**CTPS1 – CTP synthase in Sus scrofa [A0A287B3Y5]**

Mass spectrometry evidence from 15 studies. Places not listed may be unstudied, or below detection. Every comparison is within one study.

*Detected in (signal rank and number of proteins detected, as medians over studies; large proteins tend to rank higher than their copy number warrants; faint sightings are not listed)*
IPEC-J2 cells (Sus scrofa with Salmonella enterica)	no. 580 of 2100 (1 study)
IPEC-J2 cells	no. 580 of 2000 (1 study)
anterior pituitary cells	no. 1300 of 6400 (1 study)
pancreatic ductal organoids	no. 2000 of 8300 (1 study)
oocytes	no. 940 of 1700 (1 study)
peripheral blood mononuclear cells	no. 1400 of 2800 (1 study)
distal colon	no. 1700 of 3200 (1 study)
duodenum	no. 1800 of 3500 (1 study)
cecum	no. 1900 of 3500 (1 study)
proximal colon	no. 1900 of 3500 (1 study)
liver	no. 2500 of 5600 (1 study)
granulosa cells	no. 2200 of 4300 (1 study)
skeletal muscle	no. 1900 of 3000 (1 study)
endometrium	no. 2600 of 5100 (1 study)
cerebral cortex	no. 2600 of 4600 (1 study)
caudate nucleus	no. 2800 of 5100 (1 study)
pituitary gland	no. 3300 of 6400 (1 study)
pancreas	no. 3500 of 6500 (2 studies, 2900 to 4100)
longissimus dorsi muscle	no. 3400 of 5100 (1 study)